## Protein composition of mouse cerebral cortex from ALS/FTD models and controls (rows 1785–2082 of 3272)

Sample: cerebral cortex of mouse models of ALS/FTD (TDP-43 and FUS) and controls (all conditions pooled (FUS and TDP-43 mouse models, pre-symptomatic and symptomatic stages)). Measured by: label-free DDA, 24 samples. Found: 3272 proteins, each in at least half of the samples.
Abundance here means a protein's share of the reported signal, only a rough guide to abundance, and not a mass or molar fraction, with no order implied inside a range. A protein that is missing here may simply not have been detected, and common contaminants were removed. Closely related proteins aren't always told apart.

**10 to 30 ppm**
Acetoacetyl-CoA synthetase (Aacs) [Q9D2R0]; ATP-binding cassette sub-family E member 1 (Abce1) [P61222]; Palmitoyl-protein thioesterase ABHD10, mitochondrial (Abhd10) [Q6PE15]; Phosphatidylserine lipase ABHD16A (Abhd16a) [Q9Z1Q2]; Isobutyryl-CoA dehydrogenase, mitochondrial (Acad8) [Q9D7B6]; Aggrecan core protein (Acan) [Q61282]; Acetyl-coenzyme A synthetase 2-like, mitochondrial (Acss1) [Q99NB1]; Adenylate cyclase type 9 (Adcy9) [P51830]; Adhesion G protein-coupled receptor L1 (Adgrl1) [Q80TR1]; Latrophilin-3 (Adgrl3) [D3YU23]; Arf-GAP domain and FG repeat-containing protein 1 (Agfg1) [Q8K2K6]; 1-acyl-sn-glycerol-3-phosphate acyltransferase delta (Agpat4) [Q8K4X7]; AH receptor-interacting protein (Aip) [O08915]; Adenylate kinase isoenzyme 5 (Ak5) [Q920P5]; A-kinase anchor protein 7 isoform alpha (Akap7) [O55074]; Delta-aminolevulinic acid dehydratase (Alad) [P10518]; Delta-1-pyrroline-5-carboxylate synthase (Aldh18a1) [Q9Z110]; AMP deaminase 2 (Ampd2) [Q9DBT5]; Acidic leucine-rich nuclear phosphoprotein 32 family member B (Anp32b) [Q9EST5]; Acidic leucine-rich nuclear phosphoprotein 32 family member E (Anp32e) [P97822]; Annexin A3 (Anxa3) [O35639]; AP-3 complex subunit sigma-1 (Ap3s1) [Q9DCR2].
DNA repair nuclease/redox regulator APEX1 (Apex1) [P28352]; Apoptosis inhibitor 5 (Api5) [O35841]; Arfaptin-2 (Arfip2) [Q8K221]; Rho GTPase-activating protein 32 (Arhgap32) [Q811P8]; Rho GTPase-activating protein 44 (Arhgap44) [Q5SSM3]; Rho guanine nucleotide exchange factor 7 (Arhgef7) [Q9ES28]; ADP-ribosylation factor-like protein 6-interacting protein 1 (Arl6ip1) [Q9JKW0]; Armadillo repeat-containing protein 10 (Armc10) [Q9D0L7]; Beta-arrestin-1 (Arrb1) [Q8BWG8]; Argininosuccinate lyase (Asl) [Q91YI0]; Asparagine synthetase [glutamine-hydrolyzing] (Asns) [Q61024]; Phospholipid-transporting ATPase IF (Atp11b/Atp11c/Atp11a) [Q6DFW5]; ATP synthase mitochondrial F1 complex assembly factor 1 (Atpaf1) [Q811I0]; BAG family molecular chaperone regulator 5 (Bag5) [Q8CI32]; Bcl-2-like protein 13 (Bcl2l13) [P59017]; Bisphosphoglycerate mutase (Bpgm) [P15327]; Serine/threonine-protein kinase B-raf (Braf) [P28028]; Serine/threonine-protein kinase BRSK1 (Brsk1) [Q5RJI5]; Serine/threonine-protein kinase BRSK2 (Brsk2) [Q69Z98]; BTB/POZ domain-containing protein 17 (Btbd17) [Q9DB72]; eIF5-mimic protein 2 (Bzw1) [Q9CQC6]; Phospholipid transfer protein C2CD2L (C2cd2l) [Q80X80].
Complement C3 (C3) [P01027]; Voltage-dependent R-type calcium channel subunit alpha-1E (Cacna1e) [Q61290]; Voltage-dependent calcium channel subunit alpha-2/delta-3 (Cacna2d3) [Q9Z1L5]; Voltage-dependent calcium channel gamma-8 subunit (Cacng8) [Q8VHW2]; Calcitonin gene-related peptide 1 (Calca) [Q99JA0]; Calpain-1 catalytic subunit (Capn1) [O35350]; Cysteine--tRNA ligase, cytoplasmic (Cars1) [Q9ER72]; Cell cycle and apoptosis regulator protein 2 (Ccar2) [Q8VDP4]; Cyclin-Y (Ccny) [Q8BGU5]; ADP-ribosyl cyclase/cyclic ADP-ribose hydrolase 1 (Cd38) [P56528]; Coiled-coil-helix-coiled-coil-helix domain-containing protein 2 (Chchd2) [Q9D1L0]; Charged multivesicular body protein 5 (Chmp5) [Q9D7S9]; CDGSH iron-sulfur domain-containing protein 2 (Cisd2) [Q9CQB5]; Citron Rho-interacting kinase (Cit) [P49025]; UMP-CMP kinase 2, mitochondrial (Cmpk2) [Q3U5Q7]; Protein canopy homolog 2 (Cnpy2) [Q9QXT0]; Cannabinoid receptor 1 (Cnr1) [P47746]; Coatomer subunit gamma-1 (Copg1) [Q9QZE5]; Coronin-7 (Coro7) [Q9D2V7]; Carboxypeptidase M (Cpm) [Q80V42]; Copine-1 (Cpne1) [Q8C166]; Crk-like protein (Crkl) [P47941].
Casein kinase I isoform delta (Csnk1d) [Q9DC28]; Cullin-1 (Cul1) [Q9WTX6]; Cullin-4B (Cul4b) [A2A432]; Cytoglobin (Cygb) [Q9CX80]; Cytohesin-2 (Cyth2) [P63034]; Dolichyl-diphosphooligosaccharide--protein glycosyltransferase subunit DAD1 (Dad1) [P61804]; Dystroglycan 1 (Dag1) [Q62165]; DAZ-associated protein 1 (Dazap1) [Q9JII5]; DDB1- and CUL4-associated factor 7 (Dcaf7) [P61963]; Protein DDI1 homolog 2 (Ddi2) [A2ADY9]; 7-dehydrocholesterol reductase (Dhcr7) [O88455]; Dehydrogenase/reductase SDR family member 4 (Dhrs4) [Q99LB2]; ATP-dependent RNA helicase DHX15 (Dhx15) [O35286]; Dip2c protein (Dip2c) [B2RQ71]; DnaJ homolog subfamily A member 3, mitochondrial (Dnaja3) [Q99M87]; DnaJ homolog subfamily B member 2 (Dnajb2) [Q9QYI5]; Dystrobrevin alpha (Dtna) [Q9D2N4]; Dual specificity protein phosphatase 15 (Dusp15) [Q8R4V2]; 116 kDa U5 small nuclear ribonucleoprotein component (Eftud2) [O08810]; EH domain-containing protein 4 (Ehd4) [Q9EQP2]; Eukaryotic translation initiation factor 3 subunit F (Eif3f) [Q9DCH4]; Eukaryotic translation initiation factor 3 subunit I (Eif3i) [Q9QZD9].
Eukaryotic initiation factor 4A-III (Eif4a3) [Q91VC3]; ELAV-like protein 2 (Elavl2) [Q60899]; ELAV-like protein 3 (Elavl3) [Q60900]; Ectonucleoside triphosphate diphosphohydrolase 2 (Entpd2) [O55026]; Epoxide hydrolase 1 (Ephx1) [Q9D379]; Endoplasmic reticulum-Golgi intermediate compartment protein 1 (Ergic1) [Q9DC16]; Extended synaptotagmin-1 (Esyt1) [Q3U7R1]; RNA-binding protein EWS (Ewsr1) [Q61545]; Exocyst complex component 5 (Exoc5) [Q3TPX4]; Fatty-acid amide hydrolase 1 (Faah) [O08914]; Fumarylacetoacetase (Fah) [P35505]; F-box only protein 41 (Fbxo41) [Q6NS60]; Fibrinogen alpha chain (Fga) [E9PV24]; Fibroblast growth factor 12 (Fgf12) [P61329]; Peptidyl-prolyl cis-trans isomerase FKBP1B (Fkbp1b) [Q9Z2I2]; Formin-like protein 2 (Fmnl2) [A2APV2]; Ketosamine-3-kinase (Fn3krp) [Q8K274]; Formin-binding protein 1 (Fnbp1) [Q80TY0]; Protein farnesyltransferase/geranylgeranyltransferase type-1 subunit alpha (Fnta) [Q61239]; Ferritin light chain 1 (Ftl1) [P29391]; Lysosomal alpha-glucosidase (Gaa) [P70699]; Gamma-aminobutyric acid receptor subunit beta-3 (Gabrb3) [P63080].
Cyclin-G-associated kinase (Gak) [Q99KY4]; Glutamine amidotransferase-like class 1 domain-containing protein 1 (Gatd1) [Q8BFQ8]; Lysophospholipase D GDPD1 (Gdpd1) [Q9CRY7]; Elongation factor G, mitochondrial (Gfm1) [Q8K0D5]; Mannose-1-phosphate guanylyltransferase catalytic subunit beta (Gmppb) [Q8BTZ7]; Guanine nucleotide-binding protein subunit beta-4 (Gnb4) [P29387]; Glucosamine-6-phosphate deaminase 2 (Gnpda2) [Q9CRC9]; Glypican-1 (Gpc1) [Q9QZF2]; Prosaposin receptor GPR37 (Gpr37) [Q9QY42]; Protein C10 (Grcc10) [O35127]; Guanylate cyclase soluble subunit alpha-2 (Gucy1a2) [F8VQK3]; Guanylate kinase (Guk1) [Q64520]; Histone deacetylase 2 (Hdac2) [P70288]; Huntingtin-interacting protein 1-related protein (Hip1r) [Q9JKY5]; Hydroxymethylglutaryl-CoA lyase, mitochondrial (Hmgcl) [P38060]; Heterogeneous nuclear ribonucleoprotein F (Hnrnpf) [Q9Z2X1]; Inactive hydroxysteroid dehydrogenase-like protein 1 (Hsdl1) [Q8BTX9]; Basement membrane-specific heparan sulfate proteoglycan core protein (Hspg2) [Q05793]; Hyccin 2 (Hycc2) [Q8C729]; Insulin-degrading enzyme (Ide) [Q9JHR7]; IST1 homolog (Ist1) [Q9CX00]; Integrin alpha-V (Itgav) [P43406].
Integrin beta-1 (Itgb1) [P09055]; Junctional adhesion molecule C (Jam3) [Q9D8B7]; Jupiter microtubule associated homolog 1 (Jpt1) [P97825]; Voltage-gated potassium channel KCNC1 (Kcnc1) [P15388]; Calcium-activated potassium channel subunit alpha-1 (Kcnma1) [Q08460]; KH domain-containing, RNA-binding, signal transduction-associated protein 1 (Khdrbs1) [Q60749]; Importin subunit alpha-3 (Kpna4) [O35343]; Serine beta-lactamase-like protein LACTB, mitochondrial (Lactb) [Q9EP89]; Laminin subunit alpha-2 (Lama2) [Q60675]; Lysosome-associated membrane glycoprotein 2 (Lamp2) [P17047]; Leucine carboxyl methyltransferase 1 (Lcmt1) [A2RTH5]; Endoplasmic reticulum junction formation protein lunapark (Lnpk) [Q7TQ95]; Alpha-2-macroglobulin receptor-associated protein (Lrpap1) [P55302]; Leucine-rich repeat-containing protein 47 (Lrrc47) [Q505F5]; LYR motif-containing protein 4 (Lyrm4) [Q8K215]; Leucine zipper transcription factor-like protein 1 (Lztfl1) [Q9JHQ5]; ADP-ribose glycohydrolase MACROD1 (Macrod1) [Q922B1]; Mesencephalic astrocyte-derived neurotrophic factor (Manf) [Q9CXI5]; MAP6 domain-containing protein 1 (Map6d1) [Q14BB9]; MAP7 domain-containing protein 2 (Map7d2) [A2AG50]; Serine/threonine-protein kinase MARK1 (Mark1) [Q8VHJ5]; Methionine--tRNA ligase, cytoplasmic (Mars1) [Q68FL6].
Enoyl-[acyl-carrier-protein] reductase, mitochondrial (Mecr) [Q9DCS3]; MICOS complex subunit MIC13 (Micos13) [Q8R404]; Malectin (Mlec) [Q6ZQI3]; 55 kDa erythrocyte membrane protein (Mpp1) [P70290]; Ribosome-recycling factor, mitochondrial (Mrrf) [Q9D6S7]; NADH-ubiquinone oxidoreductase chain 2 (mt-Nd2) [P03893]; Metallothionein-3 (Mt3) [P28184]; Metaxin (Mtx3) [D3YTP3]; Murinoglobulin-1 (Mug1/Mug2) [P28665]; N-alpha-acetyltransferase 15, NatA auxiliary subunit (Naa15) [Q80UM3]; NAD kinase 2, mitochondrial (Nadk2) [Q8C5H8]; Nidogen-1 (Nid1) [P10493]; NIF3-like protein 1 (Nif3l1) [Q9EQ80]; Protein NipSnap homolog 3B (Nipsnap3b) [Q9CQE1]; Neurolysin, mitochondrial (Nln) [Q91YP2]; Glycylpeptide N-tetradecanoyltransferase 1 (Nmt1) [O70310]; Cleavage and polyadenylation specificity factor subunit 5 (Nudt21) [Q9CQF3]; Numb-like protein (Numbl) [O08919]; Optic atrophy 3 protein homolog (Opa3) [Q505D7]; Platelet-activating factor acetylhydrolase IB subunit alpha1 (Pafah1b3) [Q61205]; Serine/threonine-protein kinase PAK 2 (Pak2) [Q8CIN4]; PALM2-AKAP2 fusion protein (Pakap) [O54931].
Poly(rC)-binding protein 3 (Pcbp3) [P57722]; Purkinje cell protein 4-like protein 1 (Pcp4l1) [Q6W8Q3]; Programmed cell death protein 10 (Pdcd10) [Q8VE70]; Retinal rod rhodopsin-sensitive cGMP 3',5'-cyclic phosphodiesterase subunit delta (Pde6d) [O55057]; [Pyruvate dehydrogenase [acetyl-transferring]]-phosphatase 1, mitochondrial (Pdp1) [Q3UV70]; Prefoldin subunit 4 (Pfdn4) [E9Q6U4]; Serine/threonine-protein phosphatase PGAM5, mitochondrial (Pgam5) [Q8BX10]; Membrane-associated progesterone receptor component 2 (Pgrmc2) [Q80UU9]; PITH domain-containing protein 1 (Pithd1) [Q8BWR2]; Cytoplasmic phosphatidylinositol transfer protein 1 (Pitpnc1) [Q8K4R4]; PI-PLC X domain-containing protein 3 (Plcxd3) [Q8BLJ3]; Phosphomannomutase 1 (Pmm1) [O35621]; Peptidyl-prolyl cis-trans isomerase F, mitochondrial (Ppif) [Q99KR7]; E3 ubiquitin-protein ligase PPP1R11 (Ppp1r11) [Q8K1L5]; Protein phosphatase 1 regulatory subunit 1A (Ppp1r1a) [Q9ERT9]; Serine/threonine-protein phosphatase 2A 56 kDa regulatory subunit beta isoform (Ppp2r5b) [Q6PD28]; Protein phosphatase PTC7 homolog (Pptc7) [Q6NVE9]; cAMP-dependent protein kinase type I-beta regulatory subunit (Prkar1b) [P12849]; Proline dehydrogenase 1, mitochondrial (Prodh) [Q9WU79]; Pre-mRNA-processing-splicing factor 8 (Prpf8) [Q99PV0]; Phosphoribosyl pyrophosphate synthase-associated protein 1 (Prpsap1) [Q9D0M1]; Exopolyphosphatase PRUNE1 (Prune1) [Q8BIW1].
Proteasome activator complex subunit 1 (Psme1) [P97371]; Prostaglandin reductase 2 (Ptgr2) [Q8VDQ1]; Focal adhesion kinase 1 (Ptk2) [P34152]; Tyrosine-protein phosphatase non-receptor type 23 (Ptpn23) [Q6PB44]; Receptor-type tyrosine-protein phosphatase alpha (Ptpra) [P18052]; Poly(U)-binding-splicing factor PUF60 (Puf60) [Q3UEB3]; Ras-related protein Rab-12 (Rab12) [P35283]; Rab3 GTPase-activating protein non-catalytic subunit (Rab3gap2) [Q8BMG7]; Ras-related protein Rab-8B (Rab8b) [P61028]; Rab-like protein 6 (Rabl6) [Q5U3K5]; Ras-specific guanine nucleotide-releasing factor 2 (Rasgrf2) [P70392]; RNA-binding protein 39 (Rbm39) [Q8VH51]; E3 ubiquitin-protein ligase RBX1 (Rbx1) [P62878]; Retinol dehydrogenase 14 (Rdh14) [Q9ERI6]; Protein RER1 (Rer1) [Q9CQU3]; Regulator of microtubule dynamics protein 3 (Rmdn3) [Q3UJU9]; E3 ubiquitin-protein ligase RNF14 (Rnf14) [Q9JI90]; mRNA cap guanine-N(7) methyltransferase (Rnmt) [Q9D0L8]; Roundabout homolog 2 (Robo2) [Q7TPD3]; Reactive oxygen species modulator 1 (Romo1) [P60603]; Large ribosomal subunit protein eL43 (Rpl37a) [P61514]; Large ribosomal subunit protein P1 (Rplp1) [P47955].
Ribosome-binding protein 1 (Rrbp1) [Q99PL5]; SUMO-activating enzyme subunit 1 (Sae1) [Q9R1T2]; Scaffold attachment factor B1 (Safb) [D3YXK2]; Small COPII coat GTPase SAR1B (Sar1b) [Q9CQC9]; Sec1 family domain-containing protein 1 (Scfd1) [Q8BRF7]; Sodium channel regulatory subunit beta-2 (Scn2b) [Q56A07]; Secernin-3 (Scrn3) [Q3TMH2]; Syndecan-3 (Sdc3) [Q64519]; Epimerase family protein SDR39U1 (Sdr39u1) [Q5M8N4]; Protein transport protein Sec61 subunit beta (Sec61b) [Q9CQS8]; Alpha-1-antitrypsin 1-2 (Serpina1b) [P22599]; Histone-lysine N-methyltransferase SETD7 (Setd7) [Q8VHL1]; Splicing factor 3B subunit 3 (Sf3b3) [Q921M3]; Sickle tail protein (Skt) [A2AQ25]; Mitochondrial dicarboxylate carrier (Slc25a10) [Q9QZD8]; Mitochondrial carnitine/acylcarnitine carrier protein (Slc25a20) [Q9Z2Z6]; Mitochondrial adenyl nucleotide antiporter SLC25A23 (Slc25a23) [Q6GQS1]; Zinc transporter ZIP12 (Slc39a12) [Q5FWH7]; Large neutral amino acids transporter small subunit 1 (Slc7a5) [Q9Z127]; Spermine synthase (Sms) [P97355]; U5 small nuclear ribonucleoprotein 200 kDa helicase (Snrnp200) [Q6P4T2]; U1 small nuclear ribonucleoprotein 70 kDa (Snrnp70) [Q62376].
U1 small nuclear ribonucleoprotein C (Snrpc) [Q62241]; Small nuclear ribonucleoprotein F (Snrpf) [P62307]; Sorting nexin-4 (Snx4) [Q91YJ2]; Sorting nexin-5 (Snx5) [Q9D8U8]; Sorbin and SH3 domain-containing protein 1 (Sorbs1) [Q62417]; Sorbitol dehydrogenase (Sord) [Q64442]; Sortilin (Sort1) [Q6PHU5]; Spectrin beta chain (Sptbn4) [E9PX29]; SLIT-ROBO Rho GTPase-activating protein 2 (Srgap2) [Q91Z67]; SRSF protein kinase 2 (Srpk2) [O54781]; Translocon-associated protein subunit delta (Ssr4) [Q62186]; Dolichyl-diphosphooligosaccharide--protein glycosyltransferase subunit STT3B (Stt3b) [Q3TDQ1]; E3 ubiquitin-protein ligase CHIP (Stub1) [Q9WUD1]; Small VCP/p97-interacting protein (Svip) [Q3UZP4]; Tubulin-specific chaperone A (Tbca) [P48428]; Tubulin-specific chaperone D (Tbcd) [Q8BYA0]; Tectonin beta-propeller repeat-containing protein 1 (Tecpr1) [Q80VP0]; Protein THEM6 (Them6) [Q80ZW2]; Threonine synthase-like 1 (Thnsl1) [Q8BH55]; Mitochondrial import inner membrane translocase subunit Tim22 (Timm22) [Q9CQ85]; Mitochondrial import inner membrane translocase subunit Tim29 (Timm29) [Q8BGX2]; Tight junction protein 1 (Tjp1) [P39447].
Transmembrane 9 superfamily member 2 (Tm9sf2) [P58021]; Transmembrane emp24 domain-containing protein 2 (Tmed2) [Q9R0Q3]; Transmembrane protein 163 (Tmem163) [Q8C996]; Transmembrane protein 256 (Tmem256) [Q5F285]; Novel acetylcholine receptor chaperone (Tmem35a) [Q9D328]; Protein disulfide-isomerase TMX3 (Tmx3) [Q8BXZ1]; Traf2 and NCK-interacting protein kinase (Tnik) [P83510]; Mitochondrial import receptor subunit TOM34 (Tomm34) [Q9CYG7]; Tropomyosin alpha-4 chain (Tpm4) [Q6IRU2]; Transformer-2 protein homolog beta (Tra2b) [P62996]; TPR and ankyrin repeat-containing protein 1 (Trank1) [Q8BV79]; E3 ubiquitin-protein ligase TRIM9 (Trim9) [Q8C7M3]; CCA tRNA nucleotidyltransferase 1, mitochondrial (Trnt1) [Q8K1J6]; Splicing factor U2AF 35 kDa subunit (U2af1/U2af1l4) [Q9D883]; NEDD8-activating enzyme E1 catalytic subunit (Uba3) [Q8C878]; Ubiquitin-like modifier-activating enzyme 5 (Uba5) [Q8VE47]; Ubiquitin-associated protein 2-like (Ubap2l) [Q80X50]; SUMO-conjugating enzyme UBC9 (Ube2i) [P63280]; UBX domain-containing protein 1 (Ubxn1) [Q922Y1]; UBX domain-containing protein 6 (Ubxn6) [Q99PL6]; Ubiquitin recognition factor in ER-associated degradation protein 1 (Ufd1) [P70362]; 2-hydroxyacylsphingosine 1-beta-galactosyltransferase (Ugt8) [Q64676].
Protein unc-13 homolog A (Unc13a) [Q4KUS2]; Regulator of nonsense transcripts 1 (Upf1) [Q9EPU0]; Ubiquitin carboxyl-terminal hydrolase 7 (Usp7) [Q6A4J8]; Vesicle-associated membrane protein 3 (Vamp3) [P63024]; Vacuolar protein sorting-associated protein 45 (Vps45) [P97390]; Vacuolar protein sorting-associated protein 4A (Vps4a) [Q8VEJ9]; Syndetin (Vps50) [Q8CI71]; Vacuolar protein sorting-associated protein 51 homolog (Vps51) [Q3UVL4]; Actin-binding protein WASF3 (Wasf3) [Q8VHI6]; Wolframin (Wfs1) [P56695]; WD repeat domain phosphoinositide-interacting protein 2 (Wipi2) [Q80W47]; Zinc finger C2HC domain-containing protein 1A (Zc2hc1a) [Q8BJH1].